Small ribosomal subunit protein uS9x (RPS16C) in Arabidopsis thaliana

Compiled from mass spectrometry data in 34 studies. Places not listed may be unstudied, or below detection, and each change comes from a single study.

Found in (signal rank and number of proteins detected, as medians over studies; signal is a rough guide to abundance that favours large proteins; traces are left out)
• embryo  no. 32 of 1900 (1 study)
• seedling (Arabidopsis thaliana with Actinacidiphila bryophytorum)  no. 150 of 2400 (1 study)
• seedling (Arabidopsis thaliana with Actinacidiphila cocklensis)  no. 190 of 2400 (1 study)
• whole plant  no. 280 of 4000 (2 studies, 100 to 450)
• seedling  no. 250 of 3100 (10 studies, middle half 160 to 580)
• rosette  no. 190 of 1600 (3 studies, 160 to 530)
• cultured cells  no. 330 of 3500 (1 study)
• leaf  no. 420 of 2700 (10 studies, middle half 200 to 880)
• cell suspension culture  no. 580 of 4800 (1 study)

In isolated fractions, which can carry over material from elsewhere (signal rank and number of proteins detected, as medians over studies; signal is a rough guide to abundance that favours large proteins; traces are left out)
• cell suspension culture, soluble fraction  no. 170 of 6000 (1 study)
• inflorescence, nuclei-enriched extract  no. 160 of 3200 (1 study)
• root, plasma membrane  no. 260 of 4800 (1 study)
• leaf, ammonium sulfate fraction  no. 150 of 1300 (1 study)
• shoot, thylakoids  no. 660 of 2600 (1 study)

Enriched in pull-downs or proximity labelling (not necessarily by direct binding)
• YFP-RH3 pull-down vs untransformed control, Pst DC3000 hrcC- inoculated, in anti-GFP pull-downs from leaves of adult Arabidopsis thaliana plants inoculated with Pseudomonas syringae pv. tomato DC3000 hrcC-: 5.4x (n=3)
• YFP-RH3 pull-down vs untransformed control, Pst DC3000 (HopZ1a) inoculated, in anti-GFP pull-downs from leaves of adult Arabidopsis thaliana plants inoculated with Pseudomonas syringae pv. tomato DC3000 (HopZ1a): 5.6x (n=3)
• RPL18 pull-down vs Col-0 control, in immunoprecipitates from mitochondria-enriched fractions of Arabidopsis thaliana seedlings: quantified only in RPL18 IP (n=2)